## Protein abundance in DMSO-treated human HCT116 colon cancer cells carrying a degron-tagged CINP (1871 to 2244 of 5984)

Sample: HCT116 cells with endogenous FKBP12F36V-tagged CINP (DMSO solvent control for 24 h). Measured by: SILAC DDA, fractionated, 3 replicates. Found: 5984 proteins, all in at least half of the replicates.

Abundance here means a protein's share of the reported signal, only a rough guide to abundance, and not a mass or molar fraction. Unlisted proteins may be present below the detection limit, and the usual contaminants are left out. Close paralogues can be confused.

Gene name	Accession	Protein	Share (ppm)	Found in
MVD	P53602	Diphosphomevalonate decarboxylase	92	3/3
STAM	Q92783	Signal transducing adapter molecule 1	92	3/3
TOP2B	Q02880	DNA topoisomerase 2-beta	92	3/3
CPSF1	Q10570	Cleavage and polyadenylation specificity factor subunit 1	92	3/3
ITPA	Q9BY32	Inosine triphosphate pyrophosphatase	92	3/3
M6PR	P20645	Cation-dependent mannose-6-phosphate receptor	92	3/3
RCL1	Q9Y2P8	RNA 3'-terminal phosphate cyclase-like protein	91	3/3
ATG16L1	Q676U5	Autophagy-related protein 16-1	91	3/3
SMARCC2	Q8TAQ2	SWI/SNF complex subunit SMARCC2	91	3/3
NUP35	Q8NFH5	Nucleoporin NUP35	91	3/3
CTR9	Q6PD62	RNA polymerase-associated protein CTR9 homolog	91	3/3
TUBB4A	P04350	Tubulin beta-4A chain	91	3/3
KIF4A	O95239	Chromosome-associated kinesin KIF4A	91	3/3
RNPS1	Q15287	RNA-binding protein with serine-rich domain 1	91	3/3
SUN1	O94901	SUN domain-containing protein 1	91	3/3
C19orf53	Q9UNZ5	Leydig cell tumor 10 kDa protein homolog	91	3/3
NTPCR	Q9BSD7	Cancer-related nucleoside-triphosphatase	91	3/3
FASTKD2	Q9NYY8	FAST kinase domain-containing protein 2, mitochondrial	91	3/3
PRP4K	Q13523	Serine/threonine-protein kinase PRP4 homolog	90	3/3
ENDOD1	O94919	Endonuclease domain-containing 1 protein	90	3/3
RAB35	Q15286	Ras-related protein Rab-35	90	3/3
ATAD1	Q8NBU5	Outer mitochondrial transmembrane helix translocase	90	3/3
CPD	O75976	Carboxypeptidase D	90	3/3
CARM1	Q86X55	Histone-arginine methyltransferase CARM1	90	3/3
MIPEP	Q99797	Mitochondrial intermediate peptidase	90	3/3
ATP6V0A1	Q93050	V-type proton ATPase 116 kDa subunit a 1	90	3/3
RPA3	P35244	Replication protein A 14 kDa subunit	90	3/3
PACSIN3	Q9UKS6	Protein kinase C and casein kinase substrate in neurons protein 3	90	3/3
SYPL1	C9JYN0	Synaptophysin like 1	90	3/3
DCP1A	Q9NPI6	mRNA-decapping enzyme 1A	90	3/3
CEBPZ	Q03701	CCAAT/enhancer-binding protein zeta	89	3/3
MRPL1	Q9BYD6	Large ribosomal subunit protein uL1m	89	3/3
WDR55	Q9H6Y2	WD repeat-containing protein 55	89	3/3
SNX12	Q9UMY4	Sorting nexin-12	89	3/3
YME1L1	Q96TA2	ATP-dependent zinc metalloprotease YME1L1	89	3/3
SDF2L1	Q9HCN8	Stromal cell-derived factor 2-like protein 1	88	3/3
MARCKS	P29966	Myristoylated alanine-rich C-kinase substrate	88	3/3
NUP85	Q9BW27	Nuclear pore complex protein Nup85	88	3/3
GIGYF2	Q6Y7W6	GRB10-interacting GYF protein 2	88	3/3
DYNC1LI1	Q9Y6G9	Cytoplasmic dynein 1 light intermediate chain 1	88	3/3
VAMP3	Q15836	Vesicle-associated membrane protein 3	88	3/3
ACTR8	Q9H981	Actin-related protein 8	88	3/3
USP9X	Q93008	Ubiquitin carboxyl-terminal hydrolase 9X	88	3/3
CCT6B	Q92526	T-complex protein 1 subunit zeta-2	88	3/3
ATP5F1EP2/ATP5F1E	Q5VTU8	ATP synthase subunit epsilon-like protein, mitochondrial	88	3/3
RAB3GAP1	Q15042	Rab3 GTPase-activating protein catalytic subunit	88	3/3
STXBP2	Q15833	Syntaxin-binding protein 2	88	3/3
COPS5	Q92905	COP9 signalosome complex subunit 5	88	3/3
OXSR1	O95747	Serine/threonine-protein kinase OSR1	88	3/3
VPS4B	O75351	Vacuolar protein sorting-associated protein 4B	88	3/3
DNAJC19	Q96DA6	Mitochondrial import inner membrane translocase subunit TIM14	88	3/3
PTPA	Q15257	Serine/threonine-protein phosphatase 2A activator	87	3/3
TK1	P04183	Thymidine kinase, cytosolic	87	3/3
SEPHS1	P49903	Selenide, water dikinase 1	87	3/3
NAA25	Q14CX7	N-alpha-acetyltransferase 25, NatB auxiliary subunit	87	3/3
PSMD10	O75832	26S proteasome non-ATPase regulatory subunit 10	87	3/3
PRPSAP2	O60256	Phosphoribosyl pyrophosphate synthase-associated protein 2	87	3/3
GPC1	P35052	Glypican-1	86	3/3
MRPL4	Q9BYD3	Large ribosomal subunit protein uL4m	86	3/3
ANP32E	Q9BTT0	Acidic leucine-rich nuclear phosphoprotein 32 family member E	86	3/3
GPHN	Q9NQX3	Gephyrin	86	3/3
VWA8	A3KMH1	von Willebrand factor A domain-containing protein 8	86	3/3
NEDD8	Q15843	Ubiquitin-like protein NEDD8	86	3/3
BLVRA	P53004	Biliverdin reductase A	86	3/3
SNX9	Q9Y5X1	Sorting nexin-9	86	3/3
POLDIP2	Q9Y2S7	Polymerase delta-interacting protein 2	86	3/3
SUPV3L1	Q8IYB8	ATP-dependent RNA helicase SUPV3L1, mitochondrial	86	3/3
DHRS7	Q9Y394	Dehydrogenase/reductase SDR family member 7	86	3/3
NGDN	Q8NEJ9	Neuroguidin	86	3/3
MLEC	Q14165	Malectin	86	3/3
PPP3CA	Q08209	Protein phosphatase 3 catalytic subunit alpha	86	3/3
C11orf68	Q9H3H3	UPF0696 protein C11orf68	85	3/3
LBR	Q14739	Delta(14)-sterol reductase LBR	85	3/3
SLC7A5	Q01650	Large neutral amino acids transporter small subunit 1	85	3/3
CUTA	O60888	Protein CutA	85	3/3
SF3B4	Q15427	Splicing factor 3B subunit 4	85	3/3
ZFYVE16	Q7Z3T8	Zinc finger FYVE domain-containing protein 16	85	3/3
DDAH2	O95865	Putative hydrolase DDAH2	85	3/3
TWF1	Q12792	Twinfilin-1	85	3/3
ACTL6A	O96019	Actin-like protein 6A	85	3/3
EXOSC7	Q15024	Exosome complex component RRP42	85	3/3
U2AF1/U2AF1L4	Q01081	Splicing factor U2AF 35 kDa subunit	85	3/3
PITPNA	Q00169	Phosphatidylinositol transfer protein alpha isoform	85	3/3
ZW10	O43264	Centromere/kinetochore protein zw10 homolog	84	3/3
PPP1R10	Q96QC0	Serine/threonine-protein phosphatase 1 regulatory subunit 10	84	3/3
THOC2	Q8NI27	THO complex subunit 2	84	3/3
ELP1	O95163	Elongator complex protein 1	84	3/3
CDK4	P11802	Cyclin-dependent kinase 4	84	3/3
HSDL2	Q6YN16	Hydroxysteroid dehydrogenase-like protein 2	84	3/3
PLRG1	O43660	Pleiotropic regulator 1	84	3/3
SWAP70	Q9UH65	Switch-associated protein 70	84	3/3
PINX1	Q96BK5	PIN2/TERF1-interacting telomerase inhibitor 1	84	3/3
RNF220	Q5VTB9	E3 ubiquitin-protein ligase RNF220	84	3/3
RELA	Q04206	Transcription factor p65	84	3/3
FOXK1	P85037	Forkhead box protein K1	84	3/3
GMFB	P60983	Glia maturation factor beta	84	3/3
UFL1	O94874	E3 UFM1-protein ligase 1	83	3/3
RACGAP1	Q9H0H5	Rac GTPase-activating protein 1	83	3/3
FIP1L1	Q6UN15	Pre-mRNA 3'-end-processing factor FIP1	83	3/3
CHTOP	Q9Y3Y2	Chromatin target of PRMT1 protein	83	3/3
IDH3G	P51553	Isocitrate dehydrogenase [NAD] subunit gamma, mitochondrial	83	3/3
CHAMP1	Q96JM3	Chromosome alignment-maintaining phosphoprotein 1	83	3/3
DENR	O43583	Density-regulated protein	83	3/3
PAIP1	Q9H074	Polyadenylate-binding protein-interacting protein 1	83	3/3
FXR2	P51116	RNA-binding protein FXR2	83	3/3
WNK1	Q9H4A3	Serine/threonine-protein kinase WNK1	83	3/3
MRPL47	Q9HD33	Large ribosomal subunit protein uL29m	83	3/3
PPFIA1	Q13136	Liprin-alpha-1	83	3/3
PRKAR2A	P13861	cAMP-dependent protein kinase type II-alpha regulatory subunit	83	3/3
DPP7	Q9UHL4	Dipeptidyl peptidase 2	83	3/3
DDX20	Q9UHI6	Probable ATP-dependent RNA helicase DDX20	83	3/3
TOMM5	Q8N4H5	Mitochondrial import receptor subunit TOM5 homolog	82	3/3
ADNP	Q9H2P0	Activity-dependent neuroprotector homeobox protein	82	3/3
CIRBP	Q14011	Cold-inducible RNA-binding protein	82	3/3
DCBLD2	Q96PD2	Discoidin, CUB and LCCL domain-containing protein 2	82	3/3
SQOR	Q9Y6N5	Sulfide:quinone oxidoreductase, mitochondrial	82	3/3
DCPS	Q96C86	m7GpppX diphosphatase	82	3/3
DOHH	Q9BU89	Deoxyhypusine hydroxylase	82	3/3
TRIP4	Q15650	Activating signal cointegrator 1	82	3/3
GAS6	Q14393	Growth arrest-specific protein 6	82	3/3
DHODH	Q02127	Dihydroorotate dehydrogenase (quinone), mitochondrial	82	3/3
NDUFA10	O95299	NADH dehydrogenase [ubiquinone] 1 alpha subcomplex subunit 10, mitochondrial	81	3/3
TRAPPC3	O43617	Trafficking protein particle complex subunit 3	81	3/3
RBBP6	Q7Z6E9	E3 ubiquitin-protein ligase RBBP6	81	3/3
SRXN1	Q9BYN0	Sulfiredoxin-1	81	3/3
RAB18	Q9NP72	Ras-related protein Rab-18	81	3/3
LUC7L	Q9NQ29	Putative RNA-binding protein Luc7-like 1	81	3/3
SCD	O00767	Stearoyl-CoA desaturase	81	3/3
STXBP1	P61764	Syntaxin-binding protein 1	81	3/3
LAMTOR1	Q6IAA8	Ragulator complex protein LAMTOR1	81	3/3
ZC3H14	Q6PJT7	Zinc finger CCCH domain-containing protein 14	81	3/3
TMEM201	Q5SNT2	Transmembrane protein 201	81	3/3
CHCHD2/CHCHD2P9	Q9Y6H1	Coiled-coil-helix-coiled-coil-helix domain-containing protein 2	81	3/3
RBM26	Q5T8P6	RNA-binding protein 26	81	3/3
PTCD1	O75127	Pentatricopeptide repeat-containing protein 1, mitochondrial	81	3/3
PM20D2	Q8IYS1	Xaa-Arg dipeptidase	81	3/3
CLIP1	P30622	CAP-Gly domain-containing linker protein 1	81	3/3
XRCC1	P18887	DNA repair protein XRCC1	81	3/3
HMMR	O75330	Hyaluronan mediated motility receptor	80	2/3
ARPC1B	O15143	Actin-related protein 2/3 complex subunit 1B	80	3/3
MRPS18B	Q9Y676	Small ribosomal subunit protein mS40	80	3/3
RPS6KB1	P23443	Ribosomal protein S6 kinase beta-1	80	3/3
HAT1	O14929	Histone acetyltransferase type B catalytic subunit	80	3/3
TJP3	O95049	Tight junction protein ZO-3	80	3/3
PARN	O95453	Poly(A)-specific ribonuclease PARN	80	3/3
ARID2	Q68CP9	AT-rich interactive domain-containing protein 2	80	3/3
TFIP11	Q9UBB9	Tuftelin-interacting protein 11	80	3/3
RPP40	O75818	Ribonuclease P protein subunit p40	80	3/3
PSMD9	O00233	26S proteasome non-ATPase regulatory subunit 9	80	3/3
MTPAP	Q9NVV4	Poly(A) RNA polymerase, mitochondrial	79	3/3
GDAP1	Q8TB36	Ganglioside-induced differentiation-associated protein 1	79	3/3
FAM136A	Q96C01	Protein FAM136A	79	3/3
ARFGAP3	Q9NP61	ADP-ribosylation factor GTPase-activating protein 3	79	3/3
MOB1B	Q7L9L4	MOB kinase activator 1B	79	3/3
ACBD3	Q9H3P7	Golgi resident protein GCP60	79	3/3
ELP3	Q9H9T3	Elongator complex protein 3	79	3/3
YTHDF2	Q9Y5A9	YTH domain-containing family protein 2	79	3/3
ARMC9	Q7Z3E5	LisH domain-containing protein ARMC9	79	3/3
TRIM33	Q9UPN9	E3 ubiquitin-protein ligase TRIM33	79	3/3
TRIP13	Q15645	Pachytene checkpoint protein 2 homolog	79	3/3
C11orf98	E9PRG8	Uncharacterized protein C11orf98	79	3/3
GTF3C4	Q9UKN8	General transcription factor 3C polypeptide 4	79	3/3
CPSF3	Q9UKF6	Cleavage and polyadenylation specificity factor subunit 3	78	3/3
MED12	Q93074	Mediator of RNA polymerase II transcription subunit 12	78	3/3
RRM2B	Q7LG56	Ribonucleoside-diphosphate reductase subunit M2 B	78	3/3
PTPRF	P10586	Receptor-type tyrosine-protein phosphatase F	78	3/3
MMUT	P22033	Methylmalonyl-CoA mutase, mitochondrial	78	3/3
GCLC	P48506	Glutamate--cysteine ligase catalytic subunit	78	3/3
BLM	P54132	RecQ-like DNA helicase BLM	78	3/3
DBNL	Q9UJU6	Drebrin-like protein	78	3/3
NDUFS6	O75380	NADH dehydrogenase [ubiquinone] iron-sulfur protein 6, mitochondrial	78	3/3
CUL3	Q13618	Cullin-3	78	3/3
CSTF2	P33240	Cleavage stimulation factor subunit 2	78	3/3
ATL2	Q8NHH9	Atlastin-2	77	3/3
MRPL37	Q9BZE1	Large ribosomal subunit protein mL37	77	3/3
EIF2B2	P49770	Translation initiation factor eIF2B subunit beta	77	3/3
MEMO1	Q9Y316	Protein MEMO1	77	3/3
CC2D1A	Q6P1N0	Coiled-coil and C2 domain-containing protein 1A	77	3/3
PLOD1	Q02809	Procollagen-lysine,2-oxoglutarate 5-dioxygenase 1	77	3/3
CLPB	Q9H078	Mitochondrial disaggregase	77	3/3
HTATSF1	O43719	17S U2 SnRNP complex component HTATSF1	77	3/3
KYAT3	Q6YP21	Kynurenine--oxoglutarate transaminase 3	77	3/3
LMAN2	Q12907	Vesicular integral-membrane protein VIP36	77	3/3
DDX41	Q9UJV9	Probable ATP-dependent RNA helicase DDX41	77	3/3
IGF2R	P11717	Cation-independent mannose-6-phosphate receptor	77	3/3
LHPP	Q9H008	Phospholysine phosphohistidine inorganic pyrophosphate phosphatase	77	3/3
PXN	P49023	Paxillin	76	3/3
ABCC1	P33527	Multidrug resistance-associated protein 1	76	3/3
FBXO2	Q9UK22	F-box only protein 2	76	3/3
SMPD4	Q9NXE4	Sphingomyelin phosphodiesterase 4	76	3/3
URB2	Q14146	Unhealthy ribosome biogenesis protein 2 homolog	76	3/3
UBE2H	P62256	Ubiquitin-conjugating enzyme E2 H	76	3/3
SLC4A1AP	Q9BWU0	Kanadaptin	76	3/3
DHX37	Q8IY37	Probable ATP-dependent RNA helicase DHX37	76	3/3
IMP3	Q9NV31	U3 small nucleolar ribonucleoprotein protein IMP3	76	3/3
PHF5A	Q7RTV0	PHD finger-like domain-containing protein 5A	76	3/3
RPL22	P35268	Large ribosomal subunit protein eL22	75	3/3
PNPO	Q9NVS9	Pyridoxine-5'-phosphate oxidase	75	3/3
TNPO3	Q9Y5L0	Transportin-3	75	3/3
PIN1	Q13526	Peptidyl-prolyl cis-trans isomerase NIMA-interacting 1	75	3/3
NENF	Q9UMX5	Neudesin	75	3/3
FAF1	Q9UNN5	FAS-associated factor 1	75	3/3
CDK9	P50750	Cyclin-dependent kinase 9	75	3/3
NSA2	O95478	Ribosome biogenesis protein NSA2 homolog	75	3/3
SSR1	C9IZQ1	Translocon-associated protein subunit alpha	75	3/3
ITGA6	P23229	Integrin alpha-6	75	3/3
PALM2AKAP2	Q9Y2D5	PALM2-AKAP2 fusion protein	75	3/3
NUDT2	P50583	Bis(5'-nucleosyl)-tetraphosphatase [asymmetrical]	75	3/3
PELO	Q9BRX2	Protein pelota homolog	75	3/3
RBM22	Q9NW64	Pre-mRNA-splicing factor RBM22	75	3/3
CHMP5	Q9NZZ3	Charged multivesicular body protein 5	75	3/3
COQ9	O75208	Ubiquinone biosynthesis protein COQ9, mitochondrial	74	3/3
INTS5	Q6P9B9	Integrator complex subunit 5	74	3/3
PNKP	Q96T60	Bifunctional polynucleotide phosphatase/kinase	74	3/3
HEBP1	Q9NRV9	Heme-binding protein 1	74	3/3
TRMT1	Q9NXH9	tRNA (guanine(26)-N(2))-dimethyltransferase	74	3/3
PPP2R5D	Q14738	Serine/threonine-protein phosphatase 2A 56 kDa regulatory subunit delta isoform	74	3/3
NAE1	Q13564	NEDD8-activating enzyme E1 regulatory subunit	74	3/3
HDDC3	Q8N4P3	Guanosine-3',5'-bis(diphosphate) 3'-pyrophosphohydrolase MESH1	74	3/3
PDHX	O00330	Pyruvate dehydrogenase protein X component, mitochondrial	74	3/3
CD2BP2	O95400	CD2 antigen cytoplasmic tail-binding protein 2	74	3/3
HSPA12A	O43301	Heat shock 70 kDa protein 12A	74	3/3
AASDHPPT	Q9NRN7	L-aminoadipate-semialdehyde dehydrogenase-phosphopantetheinyl transferase	74	3/3
LLPH	Q9BRT6	Protein LLP homolog	74	3/3
CYB5A	P00167	Cytochrome b5	74	3/3
XRN1	Q8IZH2	5'-3' exoribonuclease 1	74	3/3
POLR1A	O95602	DNA-directed RNA polymerase I subunit RPA1	74	3/3
CEP131	Q9UPN4	Centrosomal protein of 131 kDa	74	3/3
ABR	Q12979	Active breakpoint cluster region-related protein	74	3/3
GPKOW	Q92917	G-patch domain and KOW motifs-containing protein	73	3/3
MALT1	Q9UDY8	Mucosa-associated lymphoid tissue lymphoma translocation protein 1	73	3/3
IGBP1	P78318	Immunoglobulin-binding protein 1	73	3/3
FHL2	Q14192	Four and a half LIM domains protein 2	73	3/3
NFS1	Q9Y697	Cysteine desulfurase	73	3/3
NHLRC2	Q8NBF2	NHL repeat-containing protein 2	73	3/3
DIABLO	Q9NR28	Diablo IAP-binding mitochondrial protein	73	3/3
MAP1S	Q66K74	Microtubule-associated protein 1S	73	3/3
MRPL19	P49406	Large ribosomal subunit protein bL19m	73	3/3
CLIC4	Q9Y696	Chloride intracellular channel protein 4	73	3/3
GFUS	Q13630	GDP-L-fucose synthase	73	3/3
NOP10	Q9NPE3	H/ACA ribonucleoprotein complex subunit 3	73	3/3
UBE2Q1	Q7Z7E8	Ubiquitin-conjugating enzyme E2 Q1	72	3/3
TTC4	O95801	Tetratricopeptide repeat protein 4	72	3/3
CLTB	P09497	Clathrin light chain B	72	3/3
EPB41L1	Q9H4G0	Band 4.1-like protein 1	72	3/3
DNAJC3	Q13217	DnaJ homolog subfamily C member 3	72	3/3
BCAS2	O75934	Pre-mRNA-splicing factor SPF27	72	3/3
LIN7C/LIN7A	Q9NUP9	Protein lin-7 homolog C	72	3/3
EHD2	Q9NZN4	EH domain-containing protein 2	72	3/3
EIF2B1	Q14232	Translation initiation factor eIF2B subunit alpha	72	3/3
MRPL50	Q8N5N7	Large ribosomal subunit protein mL50	72	3/3
NHERF2	Q15599	Na(+)/H(+) exchange regulatory cofactor NHE-RF2	72	3/3
NDUFS8	O00217	NADH dehydrogenase [ubiquinone] iron-sulfur protein 8, mitochondrial	72	3/3
UTP6	Q9NYH9	U3 small nucleolar RNA-associated protein 6 homolog	72	3/3
GAK	O14976	Cyclin-G-associated kinase	72	3/3
LYPLA1	O75608	Acyl-protein thioesterase 1	71	3/3
METTL3	Q86U44	N(6)-adenosine-methyltransferase catalytic subunit METTL3	71	3/3
PBDC1	Q9BVG4	Protein PBDC1	71	3/3
LPP	Q93052	Lipoma-preferred partner	71	3/3
FAHD1	Q6P587	Oxaloacetate tautomerase FAHD1, mitochondrial	71	3/3
SLC25A11	Q02978	Mitochondrial 2-oxoglutarate/malate carrier protein	71	3/3
GNAI2	P04899	Guanine nucleotide-binding protein G(i) subunit alpha-2	71	3/3
SEC13	P55735	Protein SEC13 homolog	71	3/3
DHX16	O60231	Pre-mRNA-splicing factor ATP-dependent RNA helicase DHX16	71	3/3
PODXL	O00592	Podocalyxin	71	3/3
TRA2A	Q13595	Transformer-2 protein homolog alpha	71	3/3
SMARCD2	Q92925	SWI/SNF-related matrix-associated actin-dependent regulator of chromatin subfamily D member 2	71	3/3
BAIAP2L1	Q9UHR4	BAR/IMD domain-containing adapter protein 2-like 1	71	3/3
SBDS	Q9Y3A5	Ribosome maturation protein SBDS	71	3/3
CWF19L1	Q69YN2	CWF19-like protein 1	71	3/3
MMTAG2	Q9BU76	Multiple myeloma tumor-associated protein 2	71	3/3
ASRGL1	Q7L266	Isoaspartyl peptidase/L-asparaginase	70	3/3
COPS6	Q7L5N1	COP9 signalosome complex subunit 6	70	3/3
HSF1	Q00613	Heat shock factor protein 1	70	3/3
XAB2	Q9HCS7	Pre-mRNA-splicing factor SYF1	70	3/3
NDRG1	Q92597	Protein NDRG1	70	3/3
RAD21	O60216	Double-strand-break repair protein rad21 homolog	70	3/3
CHP1	Q99653	Calcineurin B homologous protein 1	70	3/3
SNRPB2	P08579	U2 small nuclear ribonucleoprotein B''	70	3/3
MAPKAPK3	Q16644	MAP kinase-activated protein kinase 3	70	3/3
TASOR	Q9UK61	Protein TASOR	70	3/3
RSF1	Q96T23	Remodeling and spacing factor 1	70	3/3
S100A14	Q9HCY8	Protein S100-A14	70	3/3
DCUN1D1	Q96GG9	DCN1-like protein 1	70	3/3
UQCC1	Q9NVA1	Ubiquinol-cytochrome c reductase complex assembly factor 1	70	3/3
DDAH1	O94760	N(G),N(G)-dimethylarginine dimethylaminohydrolase 1	70	3/3
RETSAT	Q6NUM9	All-trans-retinol 13,14-reductase	70	3/3
SURF6	O75683	Surfeit locus protein 6	70	3/3
DGLUCY	Q7Z3D6	D-glutamate cyclase, mitochondrial	70	3/3
CDC42BPA	Q5VT25	Serine/threonine-protein kinase MRCK alpha	69	3/3
GPATCH4	Q5T3I0	G patch domain-containing protein 4	69	3/3
PRKACA	P17612	cAMP-dependent protein kinase catalytic subunit alpha	69	3/3
TP53BP1	Q12888	TP53-binding protein 1	69	3/3
DNAJC13	O75165	DnaJ homolog subfamily C member 13	69	3/3
NDUFA2	O43678	NADH dehydrogenase [ubiquinone] 1 alpha subcomplex subunit 2	69	3/3
KRAS	P01116	GTPase KRas	68	3/3
PICALM	Q13492	Phosphatidylinositol-binding clathrin assembly protein	68	3/3
PLCD3	Q8N3E9	1-phosphatidylinositol 4,5-bisphosphate phosphodiesterase delta-3	68	3/3
BNIP1	Q12981	Vesicle transport protein SEC20	68	3/3
FDFT1	P37268	Squalene synthase	68	3/3
IDI1	Q13907	Isopentenyl-diphosphate Delta-isomerase 1	68	3/3
CRIP2	P52943	Cysteine-rich protein 2	68	3/3
MARS2	Q96GW9	Methionine--tRNA ligase, mitochondrial	68	3/3
PDCD6	O75340	Programmed cell death protein 6	68	3/3
S100A2	P29034	Protein S100-A2	68	3/3
P3H1	Q32P28	Prolyl 3-hydroxylase 1	68	3/3
SH3BGRL3	Q9H299	SH3 domain-binding glutamic acid-rich-like protein 3	68	3/3
GON7	Q9BXV9	EKC/KEOPS complex subunit GON7	68	3/3
QTRT2	Q9H974	Queuine tRNA-ribosyltransferase accessory subunit 2	67	3/3
SUZ12	Q15022	Polycomb protein SUZ12	67	3/3
CSTF3	Q12996	Cleavage stimulation factor subunit 3	67	3/3
SEC24B	O95487	Protein transport protein Sec24B	67	3/3
ESPN	B1AK53	Espin	67	3/3
STRN4	Q9NRL3	Striatin-4	67	3/3
LSM6	P62312	U6 snRNA-associated Sm-like protein LSm6	67	3/3
NUP58	Q9BVL2	Nucleoporin p58/p45	67	3/3
MRPS25	P82663	Small ribosomal subunit protein mS25	67	3/3
GTF3C2	Q8WUA4	General transcription factor 3C polypeptide 2	67	3/3
BIRC6	Q9NR09	Dual E2 ubiquitin-conjugating enzyme/E3 ubiquitin-protein ligase BIRC6	67	3/3
FBLL1	A6NHQ2	RNA 2'-O-methyltransferase FBLL1	67	3/3
CAMK2D	Q13557	Calcium/calmodulin-dependent protein kinase type II subunit delta	67	3/3
MCU	Q8NE86	Calcium uniporter protein, mitochondrial	67	3/3
ABI1	Q8IZP0	Abl interactor 1	67	3/3
CRK	P46108	Adapter molecule crk	67	3/3
SEC16A	O15027	Protein transport protein Sec16A	67	3/3
VIRMA	Q69YN4	Protein virilizer homolog	67	3/3
SNAP29	O95721	Synaptosomal-associated protein 29	67	3/3
MROH1	Q8NDA8	Maestro heat-like repeat-containing protein family member 1	67	3/3
TBCE	Q15813	Tubulin-specific chaperone E	67	3/3
ECPAS	Q5VYK3	Proteasome adapter and scaffold protein ECM29	67	3/3
SEC61B	P60468	Protein transport protein Sec61 subunit beta	67	3/3
HTRA2	O43464	Serine protease HTRA2, mitochondrial	66	3/3
ECI2	O75521	Enoyl-CoA delta isomerase 2	66	3/3
HMGN1	P05114	Non-histone chromosomal protein HMG-14	66	3/3
RTTN	Q86VV8	Rotatin	66	3/3
POTEI/POTEJ	P0CG38	POTE ankyrin domain family member I	66	2/3
TPM1	H7BYY1	Tropomyosin 1	66	3/3
SETD7	Q8WTS6	Histone-lysine N-methyltransferase SETD7	66	3/3
NUBP2	Q9Y5Y2	Cytosolic Fe-S cluster assembly factor NUBP2	66	3/3
NDUFS5	O43920	NADH dehydrogenase [ubiquinone] iron-sulfur protein 5	66	3/3
TM9SF2	Q99805	Transmembrane 9 superfamily member 2	66	3/3
FUCA2	Q9BTY2	Plasma alpha-L-fucosidase	66	3/3
LEMD2	Q8NC56	LEM domain-containing protein 2	66	3/3
M0QYT0	M0QYT0	RRM domain-containing protein	66	3/3
MRPL49	Q13405	Large ribosomal subunit protein mL49	66	3/3
PYM1	Q9BRP8	Partner of Y14 and mago	66	3/3
MAP7	Q14244	Ensconsin	66	3/3
ANKHD1	Q8IWZ3	Ankyrin repeat and KH domain-containing protein 1	66	3/3
CCDC12	Q8WUD4	Coiled-coil domain-containing protein 12	66	3/3
LARP7	Q4G0J3	La-related protein 7	66	3/3
ITCH	Q96J02	E3 ubiquitin-protein ligase Itchy homolog	65	3/3
TTC19	Q6DKK2	Tetratricopeptide repeat protein 19, mitochondrial	65	3/3
CRTAP	O75718	Cartilage-associated protein	65	3/3
MRPL9	Q9BYD2	Large ribosomal subunit protein bL9m	65	3/3
NPC2	P61916	NPC intracellular cholesterol transporter 2	65	3/3
NOL7	Q9UMY1	U3 small nucleolar RNA-associated protein NOL7	65	3/3
MAD1L1	Q9Y6D9	Mitotic spindle assembly checkpoint protein MAD1	65	3/3
RPP30	P78346	Ribonuclease P protein subunit p30	65	3/3
POLR1E	Q9GZS1	DNA-directed RNA polymerase I subunit RPA49	65	3/3
RPRD2	Q5VT52	Regulation of nuclear pre-mRNA domain-containing protein 2	65	3/3
CENPV	Q7Z7K6	Centromere protein V	65	3/3
TMED5	Q9Y3A6	Transmembrane emp24 domain-containing protein 5	65	3/3
GCLM	P48507	Glutamate--cysteine ligase regulatory subunit	65	3/3
FKBP8	Q14318	Peptidyl-prolyl cis-trans isomerase FKBP8	65	3/3
OSTF1	Q92882	Osteoclast-stimulating factor 1	65	3/3
HMGN4	O00479	High mobility group nucleosome-binding domain-containing protein 4	65	3/3
PPP2R1B	P30154	Serine/threonine-protein phosphatase 2A 65 kDa regulatory subunit A beta isoform	65	3/3
ARPP19	P56211	cAMP-regulated phosphoprotein 19	65	3/3
ATP13A1	Q9HD20	Endoplasmic reticulum transmembrane helix translocase	65	3/3
VDAC3	Q9Y277	Non-selective voltage-gated ion channel VDAC3	65	3/3
YTHDC1	Q96MU7	YTH domain-containing protein 1	65	3/3
SLC16A1	P53985	Monocarboxylate transporter 1	64	3/3
WASF2	Q9Y6W5	Actin-binding protein WASF2	64	3/3
PTPN23	Q9H3S7	Tyrosine-protein phosphatase non-receptor type 23	64	3/3